Title: APZ42_015879 Elongation factor 1-alpha in Daphnia magna

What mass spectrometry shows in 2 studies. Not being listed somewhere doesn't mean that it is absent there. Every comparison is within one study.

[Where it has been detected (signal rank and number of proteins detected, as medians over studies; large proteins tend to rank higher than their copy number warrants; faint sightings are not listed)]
whole organism  #23 of 2300 (1 study)
whole body  #1300 of 4400 (1 study)
gut  #2200 of 5000 (1 study)